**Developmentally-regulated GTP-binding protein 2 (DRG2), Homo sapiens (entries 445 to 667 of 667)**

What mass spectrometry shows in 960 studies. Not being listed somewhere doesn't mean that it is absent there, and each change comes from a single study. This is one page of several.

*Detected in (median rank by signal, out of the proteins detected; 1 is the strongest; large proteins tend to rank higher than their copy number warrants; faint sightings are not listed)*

monocytes [rank 1900 of 2800 (1 study)]
BE(2)-C cells [rank 3100 of 7400 (1 study)]
CD3+ T cells [rank 2000 of 3100 (1 study)]
chronic lymphocytic leukemia cells [rank 2300 of 4000 (2 studies, 2000 to 2600)]
HCC1937 cells [rank 2300 of 4100 (1 study)]
MM6 cells [rank 2800 of 5900 (1 study)]
H4 cells [rank 2600 of 5100 (1 study)]
naive pluripotent stem cells [rank 2400 of 4300 (1 study)]
HEK293T cells (Homo sapiens with Severe acute respiratory syndrome coronavirus 2) [rank 2700 of 5200 (1 study)]
substantia nigra [rank 2600 of 5000 (2 studies, 1900 to 3300)]
Hep3B2.1-7 cells [rank 3000 of 6600 (1 study)]
tonsil [rank 2600 of 5000 (1 study)]
brainstem [rank 2300 of 4000 (1 study)]
bone marrow plasma cells [rank 2600 of 4900 (2 studies)]
2-cell embryo [rank 2900 of 6100 (1 study)]
CaOV3 cells [rank 2600 of 5000 (1 study)]
KBM-7 cells [rank 3200 of 7500 (1 study)]
double-positive cells [rank 2800 of 5800 (1 study)]
retinal pigment epithelium [rank 3100 of 7100 (1 study)]
H460 cells [rank 3000 of 6500 (1 study)]
H9 embryonic stem cells [rank 2500 of 4600 (1 study)]
2102Ep cells [rank 2100 of 3200 (1 study)]
hepatocyte spheroids [rank 2100 of 3100 (1 study)]
CD4+ T cells [rank 3300 of 7700 (2 studies, 2500 to 4000)]
CD4+ CAR-T cells [rank 2700 of 5100 (1 study)]
HPB-ALL cells [rank 2100 of 3200 (1 study)]
skin-derived mast cells [rank 2400 of 4100 (1 study)]
left ventricle [rank 2700 of 5000 (5 studies, 2600 to 2900)]
NCI-H23 cells [rank 2800 of 5400 (2 studies, 1600 to 4000)]
regulatory T cells [rank 2100 of 3100 (1 study)]
SK-MEL-147 cells [rank 3400 of 8000 (1 study)]
KG-1 cells [rank 2900 of 6000 (1 study)]
kidney tubules [rank 2700 of 5000 (1 study)]
A-498 cells [rank 3300 of 7400 (1 study)]
olfactory bulb [rank 2200 of 3300 (1 study)]
liver [rank 2700 of 4900 (14 studies, middle half 2300 to 3000)]
RS4;11 cells [rank 2900 of 5800 (1 study)]
jejunal enterocytes [rank 3000 of 6200 (1 study)]
neutrophils [rank 2400 of 4000 (2 studies, 2000 to 2800)]
PNT1A cells [rank 2800 of 5300 (1 study)]
astrocytes [rank 2600 of 4800 (2 studies, 2600 to 2700)]
Capan-2 cells [rank 2700 of 4900 (1 study)]
nasal epithelium ALI culture (Homo sapiens with Severe acute respiratory syndrome coronavirus 2) [rank 2500 of 4300 (1 study)]
brain [rank 2700 of 5100 (3 studies, 1800 to 3300)]
SK-N-BE(2) cells (Homo sapiens with Human alphaherpesvirus 3) [rank 2900 of 5600 (1 study)]
Huh7 xenograft tumor (Homo sapiens with Mus musculus) [rank 2500 of 4400 (1 study)]
SK-N-BE(2)-C cells [rank 2600 of 4700 (1 study)]
bronchial epithelial cells (Homo sapiens with Severe acute respiratory syndrome-related coronavirus) [rank 2800 of 5400 (1 study)]
HMC3 cells [rank 3500 of 8100 (2 studies, 1800 to 5100)]
nasal epithelium ALI culture [rank 2500 of 4300 (1 study)]
craniopharyngioma [rank 2800 of 5300 (1 study)]
left atrium [rank 2800 of 5300 (1 study)]
CD34+ hematopoietic stem/progenitor cells [rank 3200 of 7000 (1 study)]
white matter [rank 2800 of 5200 (2 studies, 2500 to 3100)]
PeTa cells [rank 2300 of 3700 (1 study)]
EGI-1 cells [rank 2900 of 5800 (1 study)]
MDA-MB-415 cells [rank 2500 of 4000 (1 study)]
colon goblet cells [rank 3200 of 6800 (1 study)]
bronchial epithelial cells (Homo sapiens with Severe acute respiratory syndrome coronavirus 2) [rank 2800 of 5400 (1 study)]
iPSC-derived podocytes [rank 2300 of 3400 (1 study)]
differentiated neurons [rank 2200 of 3200 (1 study)]
kidney organoids [rank 2400 of 3800 (2 studies, 1900 to 2900)]
HEL cells [rank 2900 of 5500 (1 study)]
RPTEC/TERT1 cells [rank 2500 of 4000 (1 study)]
OCI-AML5 cells [rank 3000 of 5900 (1 study)]
bronchial epithelial cells [rank 2900 of 5500 (1 study)]
cultured breast cell line [rank 3300 of 6900 (1 study)]
PLB-985 cells [rank 3000 of 5900 (1 study)]
jejunal mucosa [rank 3200 of 6400 (1 study)]
K029A cells [rank 3200 of 6600 (1 study)]
intestinal organoid monolayers (Homo sapiens with microbial community) [rank 3100 of 6300 (1 study)]
macrophages [rank 2400 of 3600 (2 studies, 2200 to 2600)]
patient-derived glioblastoma cells [rank 2500 of 4100 (1 study)]
OV81.2 cells [rank 3400 of 7200 (1 study)]
SCaBER cells [rank 2900 of 5400 (1 study)]
Caki-1 cells [rank 2300 of 3400 (1 study)]
astrocytes (Homo sapiens with Human immunodeficiency virus 1 with Severe acute respiratory syndrome coronavirus 2) [rank 3000 of 5600 (1 study)]
Kasumi-1 cells [rank 2700 of 4500 (3 studies, 1800 to 2800)]
colon mucosa [rank 2500 of 4000 (2 studies, 2100 to 3000)]
aortic valve [rank 2500 of 3800 (1 study)]
thoracic aorta [rank 3300 of 6800 (1 study)]
dentate gyrus [rank 2800 of 4900 (1 study)]
SIG-M5 cells [rank 3100 of 5800 (1 study)]
ME-1 cells [rank 3100 of 5800 (1 study)]
testis [rank 3100 of 5700 (1 study)]
aortic smooth muscle cells [rank 3000 of 5300 (1 study)]
pancreatic duct-like organoids [rank 2900 of 5200 (2 studies)]
neurons [rank 3100 of 5800 (1 study)]
cultured adipocytes [rank 3200 of 6000 (1 study)]
colon organoids [rank 3600 of 7500 (1 study)]
A549-ACE2 cells (Homo sapiens with Severe acute respiratory syndrome-related coronavirus) [rank 3100 of 5700 (1 study)]
cerebral cortex [rank 3200 of 6100 (2 studies, 2900 to 3500)]
enteroids [rank 3300 of 6300 (1 study)]
hepatocytes [rank 2900 of 4800 (2 studies, 2500 to 3300)]
monocyte-derived macrophages [rank 3200 of 5800 (3 studies, 2200 to 3200)]
transplanted colon organoids [rank 2800 of 4700 (1 study)]
colon [rank 2700 of 4300 (4 studies, 1800 to 3000)]
brain organoids (Homo sapiens with Oropouche virus) [rank 3000 of 5200 (1 study)]
thyroid gland [rank 2700 of 4100 (2 studies, 2600 to 2800)]
carotid atherosclerotic plaque [rank 2800 of 4400 (1 study)]
right atrium [rank 3000 of 5200 (2 studies, 3000 to 3100)]
OE33 cells [rank 3100 of 5500 (1 study)]
blood neutrophils [rank 2800 of 4500 (3 studies, 2500 to 3200)]
SU.86.86 cells [rank 3800 of 7900 (1 study)]
iPSC-derived retinal pigment epithelium [rank 3700 of 7600 (1 study)]
metastatic pancreatic ductal adenocarcinoma tumor [rank 3600 of 7000 (1 study)]
midbrain organoids [rank 3400 of 6300 (1 study)]
colorectal adenoma [rank 3100 of 5200 (2 studies, 2900 to 3300)]
peripheral blood leukocytes [rank 2800 of 4100 (1 study)]
hESC-derived organoids [rank 3700 of 7200 (1 study)]
peripheral blood leukemia cells [rank 3300 of 5700 (2 studies, 3100 to 3500)]
myotubes [rank 3000 of 4800 (1 study)]
lung tumor [rank 3600 of 6600 (3 studies, 3300 to 4800)]
bronchoalveolar lavage fluid [rank 3000 of 4600 (1 study)]
SKOV3-IP1 cells [rank 3500 of 6300 (1 study)]
hippocampus [rank 3000 of 4700 (2 studies, 2500 to 3500)]
occipital artery [rank 2900 of 4200 (1 study)]
D283 Med cells [rank 4300 of 9600 (1 study)]
Mono-Mac-6 cells [rank 3400 of 6000 (1 study)]
NT2-D1 cells [rank 3200 of 5000 (1 study)]
prostate cancer organoids [rank 3800 of 7100 (1 study)]
skull bone marrow [rank 3000 of 4300 (1 study)]
DU145 cells [rank 3600 of 6200 (2 studies, 3100 to 4000)]
HPAF-II cells [rank 3200 of 4900 (1 study)]
EBC-1 cells [rank 3800 of 7100 (1 study)]
DKFZ-BT66 cells [rank 3500 of 5700 (1 study)]
skull [rank 3300 of 5100 (1 study)]
BT40 cells [rank 3200 of 4600 (1 study)]
DKFZ-BT40 cells [rank 3700 of 5600 (1 study)]
JeKo-1 cells [rank 3600 of 5500 (1 study)]
OCI-AML3 cells [rank 3800 of 6000 (1 study)]
fibroblasts (Homo sapiens with Human betaherpesvirus 5) [rank 4100 of 6900 (1 study)]
CA1 region of hippocampus [rank 3600 of 5300 (1 study)]
vertebra [rank 3800 of 5700 (1 study)]
pelvis [rank 3700 of 5400 (1 study)]
low-grade serous ovarian carcinoma cell lines [rank 3800 of 5500 (1 study)]
MD55A3 cells [rank 4600 of 7700 (1 study)]

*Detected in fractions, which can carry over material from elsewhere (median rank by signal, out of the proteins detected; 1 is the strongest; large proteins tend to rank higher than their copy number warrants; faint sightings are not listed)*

HEK293F cells, cytoplasm [rank 670 of 5700 (1 study)]
fibroblasts, cytosol [rank 740 of 6100 (1 study)]
fibroblasts, cytosol (Homo sapiens with Murine respirovirus) [rank 750 of 5900 (1 study)]
IMR-90 cells, soluble fraction [rank 1000 of 7100 (1 study)]
IMR-90 cells, insoluble fraction [rank 1100 of 7300 (1 study)]
HEK293 cells, cytosol [rank 820 of 3500 (1 study)]
HEK293F cells, cytosol [rank 800 of 2900 (1 study)]
Jurkat cells, extracellular vesicles [rank 970 of 4100 (2 studies, 740 to 1200)]
engineered vascular tissue, ECM-enriched extract (guanidine) [rank 1400 of 7800 (1 study)]
HEK293T cells, REEP5-positive ER membrane vesicles [rank 940 of 3700 (1 study)]
BEAS-2B cells, cytoplasm [rank 1100 of 3800 (1 study)]
PC-3 cells, extracellular vesicles [rank 1100 of 3600 (1 study)]
engineered vascular tissue, soluble extract [rank 1600 of 8100 (1 study)]
BLaER1 cells, chromatin [rank 1200 of 4800 (1 study)]
K562 cells, NP-40-soluble fraction [rank 1400 of 5400 (1 study)]
MDA-MB-231 cells, nucleus [rank 1300 of 4600 (1 study)]
HEK293T cells, microsomes [rank 1900 of 6400 (1 study)]

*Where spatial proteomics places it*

cytosol [SGBS adipocytes, SGBS preadipocytes, iPSC-CMs]

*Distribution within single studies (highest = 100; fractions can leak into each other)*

pleura cancer cell lines 100, thyroid cancer cells 89, kidney cancer cell lines 78, skin cancer cell lines 63, down to autonomic ganglia cancer cell lines 25
EOL-1 cells 100, SD-1 cells 94, UT-7 cells 92, NB4 cells 85, down to OCI-AML3 cells 32
COR-L24 cells 100, TT cells 94, KYSE-270 cells 62, SU.86.86 cells 34
HEK293T cells 100, Jurkat cells 91, CAL-33 cells 73, SK-N-AS cells 29
SNU-387 cells 100, HuH-1 cells 79, HLF cells 76, HLE cells 71, down to Hep3B cells 27
Jurkat cells 100, NCI-H2030 cells 92, BLM cells 84, NCI-H1975 cells 83, down to SK-MEL-147 cells 39
AsPC-1 cells 100, MIA PaCa-2 cells 96, PANC-1 cells 91, HPAC cells 59, down to SW1990 cells 39
SNU-387 cells 100, HuH-1 cells 81, HLF cells 77, HLE cells 73, down to Hep3B cells 27
ES-2 cells 100, JHOC-5 cells 75, SK-OV-3 cells 67, OVSAHO cells 65, down to CaOV3 cells 33
fractions of neural stem cells: cytosol 100, whole 98, nucleus 34
fractions of MDA-MB-231 cells: small extracellular vesicles 100, motile vesicles 63, blebbisomes 62, large extracellular vesicles 44

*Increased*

EBV infection (4 days) vs uninfected, in primary B cells isolated from human peripheral blood and cultured: 1.3x (n=3)
SARS-CoV-2 infection (24 h) vs mock, in human Calu-3 cells: 1.6x (n=3)
96 h after BCR stimulation vs before stimulation, in primary chronic lymphocytic leukemia B cells from peripheral blood of patients, cultured ex vivo: 1.7x (n=6)
CSC-enriched spheroids in serum-free 3D culture vs adherent parental cells in serum-containing medium, in human HCT116 colorectal cancer cells: 1.8x (n=3)
heat shock vs control, in crude chromatin fraction of human HEK293 cells: 4.3x (n=3)
heat shock followed by recovery vs control, in crude chromatin fraction of human HEK293 cells: 3.2x (n=3)
OX40L overexpression vs wild type, in human HEK293T cells: 1.6x (n=4)
MG132 vs DMSO in cysteine-free medium, in human HEK293T cells: 1.8x (n=4)
day 2 vs day 0 of neuronal differentiation, in H9 human embryonic stem cells differentiating into induced neurons by NGN2 induction: 1.4x (n=2)
day 4 vs day 0 of neuronal differentiation, in H9 human embryonic stem cells differentiating into induced neurons by NGN2 induction: 1.3x (n=2)
ATP6V1E1 knockdown vs non-targeting control, in lysosomes isolated by Lyso-IP from human K562 CRISPRi cells (total lysosomal extract): 1.4x (n=3)
hypoxia (1% O2, 48 h) then 5-day normoxic recovery vs normoxia at day 25, in iPSC-derived kidney organoids at day 25 of differentiation: 1.7x (n=4)
hepatocellular carcinoma tumor vs adjacent non-tumor tissue, in liver tissue from patients with hepatocellular carcinoma: 1.6x (n=124)
IGF1 supplementation vs none, day 10 of differentiation, in primary human myotubes differentiated in culture from skeletal muscle myoblasts in serum-free medium: 1.5x (n=4)
STAU1 knockdown vs control, in human RD embryonal rhabdomyosarcoma cells: 1.6x (n=3)
day 18 vs day 0 of neuronal induction, 3D culture, in human ReNcell neural stem cells differentiated into neurons: 1.5x (n=2)

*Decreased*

HIV-1 and SARS-CoV-2 co-infection vs mock, in primary human brain astrocytes cultured from healthy cortical tissue: 1.3x (n=3)
c9+FTLD-TDP vs healthy control, in brain tissue from human donors: 1.8x (n=10)
day 25 vs day 0 of differentiation, in human cerebral organoids derived from stem cells: 1.3x (n=4)
120 days of differentiation vs undifferentiated stem cells, in human neocortex-derived neuroepithelial stem cell cultures: 1.5x (n=2)
invasive carcinoma vs FOXJ1-negative epithelium, in laser-microdissected epithelial cells from human fallopian tube lesions and high-grade serous carcinoma: 1.6x (n=6)
MRPS27 knockout vs wild type, in human HEK293 cells: 1.7x (n=4)
day 11 vs day 7 of culture, in human hematopoietic stem cells cultured ex vivo: 2.8x (n=4)
MG132 (from 2 h after infection) vs no MG132, in vaccinia virus infection at 12 h, in human HFFF-TERT fibroblasts: 1.3x (n=3)
day 7 vs day 0 of differentiation, in human imBMEP-A immortalized bone marrow erythroid progenitor cells: 4.2x (n=8)
day 14 of neuronal differentiation vs undifferentiated iPSCs, in human KOLF2.1J iPSCs differentiated into neurons in culture: 1.7x (n=5)
day 21 of neuronal differentiation vs undifferentiated iPSCs, in human KOLF2.1J iPSCs differentiated into neurons in culture: 1.6x (n=5)
day 28 of neuronal differentiation vs undifferentiated iPSCs, in human KOLF2.1J iPSCs differentiated into neurons in culture: 1.7x (n=5)
day 7 of differentiation vs day 0 iPSCs, in human Ff-I01 iPSCs differentiated into hepatocyte-like cells in 2D culture: 2x (n=3)
day 9 of differentiation vs day 0 iPSCs, in human Ff-I01 iPSCs differentiated into hepatocyte-like cells in 2D culture: 1.8x (n=3)
day 11 of differentiation vs day 0 iPSCs, in human Ff-I01 iPSCs differentiated into hepatocyte-like cells in 2D culture: 2.1x (n=3)
day 13 of differentiation vs day 0 iPSCs, in human Ff-I01 iPSCs differentiated into hepatocyte-like cells in 2D culture: 2.4x (n=3); this study has 2 more such comparisons
PMA vs untreated, in SNORD91A-inactivated cells, in human K562 cells with SNORD91A gene inactivated: 1.6x (n=4)
CAF-induced MDSC vs immature dendritic cells, in monocyte-derived myeloid cells from healthy human blood donors: 1.8x (n=3)
5 uM brequinar (24 h) vs DMSO, in human PaTu-8902 pancreatic cancer cells: 1.5x (n=3)
500 nM brequinar (7 days) vs DMSO, in human PaTu-8902 pancreatic cancer cells: 2x (n=3)
5 uM brequinar (7 days) vs DMSO, in human PaTu-8902 pancreatic cancer cells: 1.9x (n=3)
PC3 prostate cancer cells vs benign RWPE-1 cells, both in MEM, in human PC3 prostate cancer cells vs human RWPE-1 benign prostate epithelial cells: 1.6x (n=3)
oxaliplatin vs untreated, both with OGT knockdown, in human SW620 colorectal cancer cells: 7x (n=3)
stage T2-T3 grade 3 vs stage Ta grade 1 tumours, in urothelial bladder cancer tissue from patients: 3.1x (n=6)

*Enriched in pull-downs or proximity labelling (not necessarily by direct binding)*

FLAG-AK2 pull-down vs empty vector pull-down, both SDA crosslinked in cells, in anti-FLAG pull-downs from human 293 cells transfected with FLAG-AK2 vs anti-FLAG pull-downs from human 293 cells transfected with empty vector: 2.2x (n=3)
BirA-ADAR1 p110 vs BirA-GFP, both poly(I:C) treated, in BioID proximity-labeling pull-downs from human Flp-In T-REx 293 cells: quantified only in p110 poly(I:C) (n=3)
RNPS1 C-terminal deletion-TurboID vs NLS-TurboID control, in streptavidin pull-downs of biotinylated proteins from human HEK293 Flp-In T-REx cells expressing FLAG-TurboID constructs: quantified only in RNPS1 DelC (n=4)
RAB5C-SAMM50 split-TurboID vs SAMM50 C-terminal half alone, steady state, in streptavidin pull-downs of biotinylated proteins from human HEK293 cells expressing split-TurboID constructs: quantified only in RAB5C-SAMM50 split (n=3)
HA-Ub-PA probe pull-down vs no-probe control, in anti-HA pull-downs from human SH-SY5Y neuroblastoma cell lysates: 2.4x (n=2)

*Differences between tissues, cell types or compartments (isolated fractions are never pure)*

primary adipocytes vs stromal vascular fraction, in Homo sapiens: 2.2x higher (n=7)
nucleus vs cytosol, resting cells, in Homo sapiens CD4+ T cells: 4.8x lower (n=3)
membrane/organelle fraction vs cytosol, resting cells, in Homo sapiens CD4+ T cells: 3.6x lower (n=3)
cultured fibroblasts vs cultured keratinocytes, in Homo sapiens: 3.2x higher (n=5)
nuclear vs cytoplasmic fraction, mock-infected, in Homo sapiens foreskin fibroblasts: 2.8x lower (n=3)
nuclear fraction vs cytoplasmic fraction, in Homo sapiens HEK293F cells: 5.1x lower (n=4)
microsomes vs cell lysate, in human HEK293T cells expressing cleavable epitope-tagged SEC61b: 1.4x lower (n=3)
KURAMOCHI vs CAOV3 cells, in Homo sapiens: 1.7x higher (n=6)
liver sinusoidal endothelial cells vs hepatocytes, in Homo sapiens: 3.2x higher (n=3)
nucleus vs whole cell input, in human neural stem cells: 2.9x lower (n=4)
nucleus vs cytosol, in human neural stem cells: 2.9x lower (n=4)
hSYN1::dTomato+ neurons vs SOX2::EGFP+ progenitors at day 40, in Homo sapiens: 1.6x lower (n=3)